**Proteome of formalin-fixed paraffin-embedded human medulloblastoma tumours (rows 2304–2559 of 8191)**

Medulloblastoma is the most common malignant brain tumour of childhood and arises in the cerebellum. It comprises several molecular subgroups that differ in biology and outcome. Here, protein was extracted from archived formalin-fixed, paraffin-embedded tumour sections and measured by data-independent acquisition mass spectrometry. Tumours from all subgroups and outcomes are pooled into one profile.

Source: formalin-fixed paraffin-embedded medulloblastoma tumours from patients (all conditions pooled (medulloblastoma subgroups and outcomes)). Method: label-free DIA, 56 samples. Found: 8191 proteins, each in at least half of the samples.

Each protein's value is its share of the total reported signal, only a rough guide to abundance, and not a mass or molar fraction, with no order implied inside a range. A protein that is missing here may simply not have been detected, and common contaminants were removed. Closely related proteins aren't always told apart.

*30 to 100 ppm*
ABHD11 [Q8NFV4]; ACSL3 [O95573]; ADRM1 [Q16186]; AGFG1 [P52594]; AGK [Q53H12]; AGT [P01019]; AHCTF1 [Q8WYP5]; APPL1 [Q9UKG1]; ARFGAP1 [Q8N6T3]; ARL1 [P40616].
ARMC1 [Q9NVT9]; ARPC5L [Q9BPX5]; ASH2L [Q9UBL3]; ATM [Q13315]; ATOX1 [O00244]; ATP6AP1 [Q15904]; AVL9 [Q8NBF6]; B3GAT3 [O94766]; BCL7A [Q4VC05]; BOP1 [Q14137].
BRD1 [O95696]; BTAF1 [O14981]; CAS1 [CONT3]; CAS2 [CONT4]; CBX1 [P83916]; CCDC22 [O60826]; CDK9 [P50750]; CDKN2AIP [Q9NXV6]; CES1 [P23141]; CFDP1 [Q9UEE9].
CFL2 [Q9Y281]; CHID1 [Q9BWS9]; CHLSN [Q9BRJ6]; CIAO2B [Q9Y3D0]; CLCN6 [P51797]; CLGN [O14967]; CLINT1 [Q14677]; CLP1 [Q92989]; CNNM3 [Q8NE01]; CNTNAP5 [Q8WYK1].
COQ8A [Q8NI60]; CPD [O75976]; CPQ [Q9Y646]; CRBN [Q96SW2]; CROCC [Q5TZA2]; CTPS1 [P17812]; CWC15 [Q9P013]; DBT [P11182]; DCHS1 [Q96JQ0]; DCP1A [Q9NPI6].
DERPC [P0CG12]; DHX16 [O60231]; DMTN [Q08495]; DNAJC10 [Q8IXB1]; DNAJC13 [O75165]; DNAJC8 [O75937]; DPP7 [Q9UHL4]; DRG2 [P55039]; DUSP23 [Q9BVJ7]; DYNLRB1 [Q9NP97].
EBF1 [Q9UH73]; EDC3 [Q96F86]; EFNB3 [Q15768]; EHD4 [Q9H223]; ELP1 [O95163]; ENGASE [Q8NFI3]; ENY2 [Q9NPA8]; EP400 [Q96L91]; EPHB2 [P29323]; EPS8 [Q12929].
EXOG [Q9Y2C4]; EXOSC10 [Q01780]; EXOSC2 [Q13868]; F12 [P00748]; FAH [P16930]; FAM120B [Q96EK7]; FAM136A [Q96C01]; FARP1 [Q9Y4F1]; FBXO22 [Q8NEZ5]; FECH [P22830].
FYN [P06241]; GABPA [Q06546]; GATAD2A [Q86YP4]; GATM [P50440]; GBA1 [P04062]; GBF1 [Q92538]; GLB1 [P16278]; GMDS [O60547]; GNL3 [Q9BVP2]; GRIPAP1 [Q4V328].
GRSF1 [Q12849]; GSK3A [P49840]; GTF2F2 [P13984]; H1-6 [P22492]; HAT1 [O14929]; HDHD3 [Q9BSH5]; HECTD3 [Q5T447]; HINT2 [Q9BX68]; HINT3 [Q9NQE9]; HMOX2 [P30519].
HPF1 [Q9NWY4]; HTT [P42858]; IDE [P14735]; IGHV5-51 [A0A0C4DH38]; ILVBL [A1L0T0]; INPP4A [Q96PE3]; INTS1 [Q8N201]; INTS11 [Q5TA45]; IRF2BP1 [Q8IU81]; JPT2 [Q9H910].
KCTD15 [Q96SI1]; KGD4 [P82909]; KLC2 [Q9H0B6]; LAMTOR3 [Q9UHA4]; LDB1 [Q86U70]; LIMA1 [Q9UHB6]; LSM12 [Q3MHD2]; MAN2C1 [Q9NTJ4]; MAP7D1 [Q3KQU3]; MAPK8IP3 [Q9UPT6].
MESD [Q14696]; MFN2 [O95140]; MMGT1 [Q8N4V1]; MMP14 [P50281]; MON2 [Q7Z3U7]; MRPL23 [Q16540]; MRPL37 [Q9BZE1]; MRPL45 [Q9BRJ2]; MRPS22 [P82650]; MRPS26 [Q9BYN8].
MSI2 [Q96DH6]; MTCH1 [Q9NZJ7]; NARS2 [Q96I59]; NCOR1 [O75376]; NDUFA7 [O95182]; NDUFA8 [P51970]; NDUFAF4 [Q9P032]; NDUFB9 [Q9Y6M9]; NEDD4L [Q96PU5]; NOL9 [Q5SY16].
NRXN1 [Q9ULB1]; NTMT1 [Q9BV86]; NUBP2 [Q9Y5Y2]; NUP88 [Q99567]; OLFML3 [Q9NRN5]; ORM2 [P19652]; PACS2 [Q86VP3]; PALS2 [Q9NZW5]; PAPOLA [P51003]; PBXIP1 [Q96AQ6].
PCK2 [Q16822]; PCYOX1L [Q8NBM8]; PCYT1A [P49585]; PDCD11 [Q14690]; PDE1C [Q14123]; PDLIM4 [P50479]; PDP1 [Q9P0J1]; PDXDC1 [Q6P996]; PGK2 [P07205]; PGLYRP2 [Q96PD5].
PHAX [Q9H814]; PHF14 [O94880]; PI4KA [P42356]; PLOD3 [O60568]; PML [P29590]; POLR2D [O15514]; POLR2G [P62487]; POP1 [Q99575]; PPA2 [Q9H2U2]; PPAT [Q06203].
PPIL1 [Q9Y3C6]; PPM1F [P49593]; PPP1R18 [Q6NYC8]; PPP2R5E [Q16537]; PPP4C [P60510]; PRAF2 [O60831]; PRKAR1A [P10644]; PRKCA [P17252]; PYCR1 [P32322]; PYCR3 [Q53H96].
QKI [Q96PU8]; RAB8B [Q92930]; RABGAP1 [Q9Y3P9]; RABL3 [Q5HYI8]; RAVER1 [Q8IY67]; RBM26 [Q5T8P6]; RCOR2 [Q8IZ40]; RELA [Q04206]; RHEB [Q15382]; RIOX2 [Q8IUF8].
RNMT [O43148]; RPS6KA5 [O75582]; RRP12 [Q5JTH9]; RTL8C [A6ZKI3]; RTN3 [O95197]; RUNDC3A [Q59EK9]; S100A8 [P05109]; SAP130 [Q9H0E3]; SAP30BP [Q9UHR5]; SCFD1 [Q8WVM8].
SCP2 [P22307]; SCRN2 [Q96FV2]; SCYL1 [Q96KG9]; SEC23IP [Q9Y6Y8]; SEC63 [Q9UGP8]; SERPINF2 [P08697]; SEZ6 [Q53EL9]; SEZ6L2 [Q6UXD5]; SH3GL1 [Q99961]; SH3PXD2B [A1X283].
SLAIN2 [Q9P270]; SLC25A1 [P53007]; SNTB2 [Q13425]; SNX1 [Q13596]; SORBS2 [O94875]; SPARC [P09486]; SPEN [Q96T58]; SRRM1 [Q8IYB3]; STUB1 [Q9UNE7]; SUCLG2 [Q96I99].
SUPT4H1 [P63272]; SUZ12 [Q15022]; TAF15 [Q92804]; TAPBP [O15533]; TCAF1 [Q9Y4C2]; THNSL1 [Q8IYQ7]; TM9SF4 [Q92544]; TMX3 [Q96JJ7]; TNKS1BP1 [Q9C0C2]; TP53RK [Q96S44].
TPM1 [P09493]; TPM3 [P06753]; TPPP3 [Q9BW30]; TRIM33 [Q9UPN9]; TRNT1 [Q96Q11]; TSPO [P30536]; TTC9C [Q8N5M4]; TTI2 [Q6NXR4]; UAP1L1 [Q3KQV9]; UBE2L3 [P68036].
UBE2R2 [Q712K3]; UBQLN1 [Q9UMX0]; UBQLN2 [Q9UHD9]; UBXN7 [O94888]; UHRF1 [Q96T88]; UNC119 [Q13432]; UNC45A [Q9H3U1]; USP15 [Q9Y4E8]; USP8 [P40818]; VPS13C [Q709C8].
VWA8 [A3KMH1]; WDR12 [Q9GZL7]; WDR44 [Q5JSH3]; WIPF2 [Q8TF74]; XPOT [O43592]; ZC3HAV1 [Q7Z2W4].